**Homo sapiens ENTPD5 (Nucleoside diphosphate phosphatase ENTPD5) [O75356]**

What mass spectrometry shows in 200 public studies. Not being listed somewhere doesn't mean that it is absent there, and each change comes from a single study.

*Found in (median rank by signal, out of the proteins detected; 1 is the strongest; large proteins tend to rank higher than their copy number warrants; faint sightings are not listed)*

* jejunal enterocytes	rank 420 of 6200 (1 study)
* hepatocytes	rank 380 of 3500 (7 studies, 300 to 700)
* hepatocyte spheroids	rank 400 of 3200 (3 studies, 270 to 420)
* liver microtissues	rank 300 of 1300 (1 study)
* jejunal mucosa	rank 720 of 6400 (1 study)
* primary hepatocytes	rank 680 of 4900 (3 studies, 540 to 730)
* liver	rank 680 of 4700 (21 studies, middle half 490 to 800)
* liver spheroids	rank 640 of 3700 (2 studies, 310 to 970)
* metastatic pancreatic ductal adenocarcinoma tumor	rank 960 of 7000 (1 study)
* C3A cells	rank 700 of 3400 (1 study)
* colon goblet cells	rank 990 of 6800 (1 study)
* Huh7 cells (Homo sapiens with SARS coronavirus)	rank 990 of 6500 (1 study)
* colon mucosa	rank 810 of 3700 (4 studies, 580 to 970)
* Huh1 cells	rank 1200 of 5900 (2 studies, 1100 to 1200)
* kidney tubulointerstitium	rank 1300 of 6800 (1 study)
* kidney cortex	rank 1100 of 4600 (2 studies, 880 to 1400)
* colon	rank 1100 of 4300 (7 studies, 670 to 2500)
* kidney	rank 950 of 3200 (7 studies, 480 to 1200)
* Huh7 cells (Homo sapiens with Severe acute respiratory syndrome coronavirus 2)	rank 1600 of 7600 (1 study)
* Huh7 cells (Homo sapiens with MERS coronavirus)	rank 1500 of 6900 (1 study)
* blood plasma	rank 530 of 840 (1 study)
* intestine	rank 960 of 2400 (2 studies, 600 to 1300)
* kidney organoids	rank 1300 of 4200 (1 study)
* MKN cells	rank 940 of 2200 (1 study)
* prostate cancer organoids	rank 1700 of 7100 (1 study)
* small intestine epithelium	rank 610 of 890 (1 study)
* colorectal cancer organoids	rank 1700 of 6200 (1 study)
* LS1034 cells	rank 2000 of 7900 (1 study)
* MKN45 cells	rank 1100 of 2400 (1 study)
* Huh-7 Lunet cells	rank 1200 of 2700 (1 study)
* terminal ileum	rank 920 of 1500 (1 study)
* NUGC-4 cells	rank 1100 of 2300 (1 study)
* esophagus	rank 1700 of 4700 (2 studies, 910 to 2400)
* proximal colon	rank 950 of 1600 (1 study)
* semen	rank 1000 of 1800 (1 study)
* rectal cancer	rank 1600 of 4000 (1 study)
* nasal epithelium ALI culture	rank 1700 of 4300 (1 study)
* bile duct	rank 1700 of 4600 (1 study)
* ileum	rank 1500 of 3500 (1 study)
* intestinal organoid monolayers (Homo sapiens with microbial community)	rank 2000 of 6300 (1 study)
* nasal epithelium ALI culture (Homo sapiens with Severe acute respiratory syndrome coronavirus 2)	rank 1700 of 4300 (1 study)
* prostate	rank 1800 of 4700 (2 studies, 870 to 2700)
* Huh7 cells	rank 2400 of 7900 (6 studies, 1500 to 3500)
* HepAD38 cells	rank 1800 of 4400 (1 study)
* UMRC-2 cells	rank 1300 of 2400 (1 study)
* choroid plexus organoids	rank 2200 of 6300 (1 study)
* ascending colon	rank 1300 of 2300 (1 study)
* HCCLM3 cells	rank 2200 of 5800 (1 study)
* kidney tubules	rank 2200 of 5000 (1 study)
* PSN1 cells	rank 3000 of 8900 (1 study)
* Caco-2 cells	rank 2000 of 3900 (2 studies, 1300 to 2700)
* pancreatic duct-like organoids	rank 2300 of 5200 (2 studies, 1900 to 2800)
* HepG2 cells	rank 2600 of 6200 (19 studies, middle half 1800 to 3500)
* induced hepatocytes	rank 2500 of 5900 (1 study)
* iPSC-derived cardioids	rank 2300 of 4600 (1 study)
* colorectal adenoma	rank 2400 of 5200 (2 studies, 2000 to 2800)
* urinary bladder	rank 2300 of 4600 (1 study)
* Hep3B2.1-7 cells	rank 2800 of 6600 (1 study)
* prostate tumor orthograft (Homo sapiens with Mus musculus)	rank 2100 of 3100 (1 study)
* 293T cells (Homo sapiens with Severe acute respiratory syndrome coronavirus 2)	rank 3300 of 7600 (1 study)
* colorectal tumor	rank 3000 of 6100 (3 studies, 2100 to 3100)
* transplanted colon organoids	rank 2600 of 4700 (1 study)
* 293T cells	rank 3400 of 7600 (1 study)
* LNCaP AI cells	rank 3200 of 6700 (1 study)
* VCaP cells	rank 3100 of 6300 (2 studies, 2900 to 3400)
* LS174T cells	rank 3000 of 6000 (1 study)
* liver metastasis	rank 3500 of 7000 (1 study)
* gastric cancer cell lines	rank 3600 of 7500 (1 study)
* AsPC-1 cells	rank 3100 of 5300 (2 studies, 2600 to 3600)
* VL-17A cells	rank 3400 of 6100 (1 study)
* iPSC-derived astrocytes	rank 3200 of 5200 (1 study)
* GP2d cells	rank 3700 of 6700 (1 study)
* astrocytes	rank 3500 of 5600 (1 study)
* astrocytes (Homo sapiens with Human immunodeficiency virus 1 with Severe acute respiratory syndrome coronavirus 2)	rank 3500 of 5600 (1 study)
* Hs 578T cells	rank 3500 of 5500 (1 study)
* sperm	rank 3900 of 6800 (2 studies, 2800 to 5000)
* GSC456 glioblastoma stem cells	rank 4000 of 7000 (1 study)
* astrocytes (Homo sapiens with Severe acute respiratory syndrome coronavirus 2)	rank 3600 of 5600 (1 study)
* cultured adipocytes	rank 3700 of 6000 (1 study)
* N/TERT-1 keratinocytes	rank 4000 of 6900 (1 study)
* LNCaP cells	rank 3900 of 6600 (3 studies, 2800 to 5700)
* colon organoids	rank 4200 of 7500 (1 study)
* pancreatic neuroendocrine neoplasm	rank 4200 of 7000 (1 study)
* iPSC-derived dopaminergic neurons	rank 4700 of 8800 (1 study)
* cerebral organoids	rank 4200 of 6900 (2 studies, 3100 to 5300)
* urothelial cells	rank 4400 of 7500 (1 study)
* valve interstitial cells	rank 4400 of 7600 (1 study)
* SNU-C5 cells	rank 4600 of 8000 (1 study)
* urothelial cells (Homo sapiens with BK polyomavirus)	rank 4500 of 7500 (1 study)
* MCF-7 cells	rank 4400 of 7200 (4 studies, 3300 to 5900)
* SW1463 cells	rank 5000 of 8600 (1 study)
* SNU-423 cells	rank 4400 of 6600 (1 study)
* COR-L24 cells	rank 5100 of 8500 (1 study)
* glioblastoma cells	rank 4700 of 7200 (1 study)
* iPSC-derived endothelial cells	rank 4500 of 6700 (1 study)
* renal proximal tubular epithelial cells	rank 4900 of 7500 (1 study)
* HFFF-TERT fibroblasts (Homo sapiens with Human betaherpesvirus 5)	rank 5000 of 7800 (1 study)
* jejunal enteroids	rank 4700 of 6700 (1 study)
* skin organoid epidermis	rank 4900 of 7100 (1 study)
* MDA-MB-231 cells	rank 5100 of 7600 (2 studies, 3600 to 6600)
* U2OS cells	rank 5100 of 7700 (2 studies, 4300 to 5900)
* 1BR3-hTERT cells	rank 5000 of 7400 (1 study)
* SNU-C5 cells (Homo sapiens with Escherichia coli)	rank 5600 of 9100 (1 study)
* prostate cancer cells	rank 5800 of 9600 (1 study)
* renal proximal tubular epithelial cells (Homo sapiens with BK polyomavirus)	rank 5100 of 7500 (1 study)
* 1321N1 cells	rank 6200 of 11000 (1 study)
* mammary xenograft tumor (Homo sapiens with Mus musculus)	rank 5500 of 8100 (1 study)
* iPSC-derived neural cells	rank 5500 of 8300 (1 study)
* lentoid bodies	rank 5900 of 8700 (1 study)
* HT-29 cells	rank 6200 of 9400 (2 studies, 6200 to 6300)
* HT-1080 cells	rank 6200 of 8900 (1 study)
* HEK293 cells	rank 7200 of 11000 (1 study)
* HCT116 cells	rank 7500 of 11000 (1 study)

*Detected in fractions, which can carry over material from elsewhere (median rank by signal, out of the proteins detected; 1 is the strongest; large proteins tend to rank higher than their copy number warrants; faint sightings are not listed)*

* liver, microsomes	rank 150 of 3800 (1 study)
* liver, low-speed pellet	rank 420 of 3600 (1 study)
* liver, RIPA-soluble fraction	rank 440 of 2200 (1 study)
* blood plasma, depleted of abundant proteins	rank 700 of 2600 (2 studies, 620 to 780)

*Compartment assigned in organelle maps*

* endoplasmic reticulum	U2OS cells, liver, SGBS adipocytes, iNeurons
* nucleus (UniProt gives endoplasmic reticulum and secreted)	NCI-H1568 cells, NCI-H1975 cells, NCI-H2009 cells, NCI-H727 cells

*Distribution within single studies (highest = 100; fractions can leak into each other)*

* liver cancer cell lines 100, prostate cancer cell lines 80, upper aerodigestive tract cancer cell lines 61, endometrium cancer cell lines 56, down to haematopoietic and lymphoid cancer cell lines 25
* HCC70 cells 100, MCF7 cells 86, HCC1187 cells 84, HCC1937 cells 78, down to SK-BR-3 cells 56
* HCC1419 cells 100, T47D cells 52, MCF7 cells 49, MDA-MB-157 cells 49, down to HCC38 cells 30
* SUM185PE cells 100, MDA-MB-453 cells 86, HCC1937 cells 70, BT-549 cells 62, down to HCC2157 cells 54
* hepatocytes 100, Kupffer cells 9, liver sinusoidal endothelial cells 1, hepatic stellate cells 1
* MKN cells 100, NUGC cells 31
* HuH-1 cells 100, Huh7 cells 23, Hep3B cells 20, HepG2 cells 16, down to HLF cells 1
* AsPC-1 cells 100, SW1990 cells 8, MIA PaCa-2 cells 3
* fractions of HEK293T cells: REEP5-positive ER membrane vesicles 100, microsomes 15, whole 9
* fractions of HEK293T cells: SEC61b-positive ER membrane vesicles 100, microsomes 18, whole 9

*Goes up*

* human 22Rv1 prostate cancer cells vs human RWPE-1 benign prostate epithelial cells; 22Rv1 prostate cancer cells vs benign RWPE-1 cells, both in MEM: 1.7× (n=3)
* human A431 epidermoid carcinoma cells; gefitinib (48 h) vs untreated, both with control siRNA: 1.3× (n=3)
* human ASC/TERT1 adipose-derived mesenchymal stem cells carrying an empty vector; osteogenic induction for 14 days vs growth medium (day 0), mock control cells: 2.9× (n=3)
* human ASC/TERT1 adipose-derived mesenchymal stem cells carrying a control shRNA vector; osteogenic induction for 14 days vs growth medium (day 0), control shRNA cells: 2.6× (n=3)
* differentiated epithelial cells of human colon organoids grown in vitro vs stem cells of human colon organoids grown in vitro; differentiated cells vs stem cells: 2.6× (n=3)
* goblet cells of human colon organoids grown in vitro vs stem cells of human colon organoids grown in vitro; goblet cells vs stem cells: 1.5× (n=3)
* microdissected parenchymal regions of pancreas from pancreatic ductal adenocarcinoma patients; neoplastic parenchyma vs histologically healthy acinar parenchyma: 4× (n=9)
* human HEK293T cells; chronic heat stress 39 °C for 4 days vs 37 °C, Hsp90β knockout: 1.8× (n=3)
* proliferative early-passage human IMR90 lung fibroblasts; serum starvation (0.01% FBS, 1 day) vs complete medium: 1.6× (n=3)
* induced hepatocytes differentiated from human iPSCs in culture vs human induced pluripotent stem cells; induced hepatocytes vs iPSCs, both control: quantified only in iHep control (n=5)
* human hiPSC-derived Ngn2-induced neurons vs human hiPSCs; Ngn2-induced neurons (18 days) vs hiPSCs: 2× (n=2)
* H9 human embryonic stem cells differentiating into induced neurons by NGN2 induction; day 2 vs day 0 of neuronal differentiation: 1.5× (n=2)
* H9 human embryonic stem cells differentiating into induced neurons by NGN2 induction; day 4 vs day 0 of neuronal differentiation: 2.7× (n=2)
* H9 human embryonic stem cells differentiating into induced neurons by NGN2 induction; day 6 vs day 0 of neuronal differentiation: 3.9× (n=2)
* H9 human embryonic stem cells differentiating into induced neurons by NGN2 induction; day 8 vs day 0 of neuronal differentiation: 5.7× (n=2); this study has 2 more such comparisons
* human iPSC-derived endothelial cells vs human induced pluripotent stem cells; iPSC-derived endothelial cells (day 21) vs undifferentiated iPSCs: quantified only in iEC (n=3)
* human Ff-I01 iPSCs differentiated into hepatocyte-like cells in 2D culture; day 4 of differentiation vs day 0 iPSCs: 1.6× (n=2)
* human Ff-I01 iPSCs differentiated into hepatocyte-like cells in 2D culture; day 7 of differentiation vs day 0 iPSCs: 3.7× (n=3)
* human Ff-I01 iPSCs differentiated into hepatocyte-like cells in 2D culture; day 9 of differentiation vs day 0 iPSCs: 3.1× (n=3)
* human Ff-I01 iPSCs differentiated into hepatocyte-like cells in 2D culture; day 11 of differentiation vs day 0 iPSCs: 3.5× (n=3); this study has 3 more such comparisons
* human jejunal enteroids derived from adult stem cells; basal-out suspension culture vs Matrigel culture, both in differentiation medium for 6 days: 11× (n=4)
* human jejunal enteroids derived from adult stem cells; apical-out suspension culture vs Matrigel culture, both in differentiation medium for 6 days: 36× (n=4)
* immortalized human KM155C25 skeletal muscle satellite cells; differentiation day 4 (96 h) vs proliferating myoblasts (day -1): 1.5× (n=3)
* fresh-frozen tumour tissue from patients with liver or bile duct cancers; hepatocellular carcinoma vs intrahepatic cholangiocarcinoma on normal liver: 6× (n=6)
* human LNCaP prostate cancer cells vs human RWPE-1 benign prostate epithelial cells; LNCaP prostate cancer cells vs benign RWPE-1 cells, both in MEM: 4.7× (n=3)
* human LNCaP cells; compound T (48 h) vs DMSO: 1.8× (n=3)
* human MCF-7 breast cancer cells FACS-sorted from 3D spheroids; co-culture with neural progenitor cells vs spheroids alone: 1.6× (n=4)
* human MCF7 breast cancer cells; long-term estrogen-deprived (LTED) vs parental, both serum-starved and unstimulated: 4.1× (n=3)
* human MCF7 breast cancer cells; long-term estrogen-deprived (LTED) cells in their own estrogen-free medium vs parental cells in normal medium: 2.9× (n=3)
* human MCF7 breast cancer cells; long-term estrogen deprivation vs parental regular medium: 3.1× (n=3)
* human MDA-MB-231 breast cancer cells; palbociclib (7 days) vs DMSO, serum-free medium for the last 24 h: 1.4× (n=3)
* human OMM2.5 uveal melanoma cells expressing Cas9 with a doxycycline-inducible CDS2 sgRNA; doxycycline-induced CDS2 knockout vs DMSO vehicle: 1.4× (n=3)
* human pancreatic ductal adenocarcinoma cells; JWJ-01-306 (5 days) vs DMSO: 1.5× (n=3)
* pancreatic cells differentiated in vitro from human embryonic stem cell line HUES8; day 59 duct-like organoids vs day 13 pancreatic progenitors: 13× (n=3)
* human PC3 prostate cancer cells vs human RWPE-1 benign prostate epithelial cells; PC3 prostate cancer cells vs benign RWPE-1 cells, both in MEM: 1.7× (n=3)
* human PC3 cells; compound T (48 h) vs DMSO: 1.6× (n=3)
* human ReNcell neural stem cells differentiated into neurons; day 3 vs day 0 of neuronal induction, 2D culture: 1.6× (n=2)
* human ReNcell neural stem cells differentiated into neurons; day 8 vs day 0 of neuronal induction, 2D culture: 2.4× (n=2)
* human ReNcell neural stem cells differentiated into neurons; day 18 vs day 0 of neuronal induction, 2D culture: 2.5× (n=2)
* human ReNcell neural stem cells differentiated into neurons; day 3 vs day 0 of neuronal induction, 3D culture: 1.8× (n=2); this study has 2 more such comparisons
* in vitro differentiated human SGBS adipocytes; 10 µM TBBPS vs DMSO (4 days): 1.6× (n=4)
* in vitro differentiated human SGBS adipocytes; rosiglitazone vs DMSO (8 days): 1.6× (n=3)
* in vitro differentiated human SGBS adipocytes; 10 µM TBBPS vs DMSO (8 days): 1.8× (n=4)
* in vitro differentiated human SGBS adipocytes; 10 µM TCBPS vs DMSO (8 days): 1.7× (n=4)
* human SH-SY5Y neuroblastoma cells; differentiation for 10 days vs undifferentiated, wild type: 2.3× (n=3)
* human WI-38 fibroblast cells; aging vs control: 2.3×

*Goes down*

* ascending colon biopsies from pediatric patients; ulcerative colitis affected area vs control: 5× (n=30)
* extracellular vesicles isolated from the interstitium of human colon tissue; colon tumour vs non-tumour mucosa: 7.3× (n=10)
* formalin-fixed paraffin-embedded tissue from colorectal cancer patients; primary colorectal cancer tumour vs normal colon tissue: 2.8× (n=16)
* colon tissue of patients with metastatic colorectal cancer; primary colorectal carcinoma vs normal adjacent mucosa: 4.6× (n=4)
* colon tissue from colorectal cancer patients; colorectal cancer tumor vs adjacent normal tissue: 2.7× (n=45)
* colon mucosa from surgical resections of humans; inflamed Crohn's disease vs non-IBD control: 1.9× (n=8)
* colorectal carcinoma tissue vs colorectal adenoma tissue; colorectal cancer vs adenoma: 2.2× (n=30)
* colorectal adenocarcinoma tissue of colorectal cancer patients vs colonic mucosa of colorectal cancer patients; colorectal adenocarcinoma vs matched benign colonic mucosa: 3.5× (n=15)
* human HCCLM3 hepatocellular carcinoma cells; TGFB1 (10 ng/mL, 48 h) vs untreated: 2.1× (n=3)
* 3D spheroids of primary human hepatocytes; serum-free substitute vs fetal bovine serum at seeding, 1 week culture: 1.6× (n=4)
* ileal biopsies from patients with Crohn's disease; ulcer edge vs paired non-involved tissue: 1.7× (n=8)
* intestinal biopsies (ileum or colon) from newly diagnosed, treatment-naive patients and healthy controls; Crohn's disease vs healthy control: 2.6× (n=67)
* human KGN granulosa tumor cells; PUM2 siRNA vs non-targeting siRNA: 1.9× (n=3)
* adjacent non-tumour kidney tissue from patients with chromophobe renal cell carcinoma; chromophobe renal cell carcinoma tumour vs adjacent healthy kidney tissue: quantified only in healthy kidney (n=10)
* kidney organoids differentiated from human induced pluripotent stem cells; day 34 vs day 22 of differentiation: 2.7× (n=3)
* liver tissue from patients with hepatocellular carcinoma; hepatocellular carcinoma tumor vs adjacent non-tumor tissue: 1.9× (n=124)
* liver tissue of patients with metastatic colorectal cancer vs colon tissue of patients with metastatic colorectal cancer; liver metastasis vs normal adjacent colon mucosa: 5.6× (n=4)
* formalin-fixed paraffin-embedded liver tissue from patients with hepatocellular carcinoma; lymphocyte-rich hepatocellular carcinoma vs adjacent normal tissue: 1.7× (n=13)
* RIPA-soluble protein fraction of human liver tissue; severe alcohol-related hepatitis vs healthy liver: 2.4× (n=11)
* RIPA-insoluble protein fraction of human liver tissue; severe alcohol-related hepatitis vs healthy liver: 2.3× (n=11)
* RIPA-insoluble protein fraction of human liver tissue; severe alcohol-related hepatitis vs alcohol-related cirrhosis: 1.8× (n=11)
* FACS-sorted green-labelled human M1B26 cells (transformed MCF10A derivative) vs FACS-sorted red-labelled human MCF10A breast epithelial cells; transformed M1B26 cells vs MCF10A cells: 1.5× (n=5)
* human PSN1 pancreatic cancer cells; JNJ-64619178 plus indisulam (96 h) vs DMSO: 1.8× (n=8)

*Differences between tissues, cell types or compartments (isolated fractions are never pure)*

* Homo sapiens; primary adipocytes vs stromal vascular fraction: 2× higher (n=7)
* Homo sapiens; hepatic stellate cells vs hepatocytes: 730× lower (n=3)
* Homo sapiens; HepG2 cells vs PH5CH hepatocytes: 52× higher (n=3)
* Homo sapiens; Huh-7 Lunet hepatoma cells vs HEK293 cells: quantified only in Huh-7 Lunet (n=4)
* Homo sapiens; liver sinusoidal endothelial cells vs hepatocytes: 750× lower (n=3)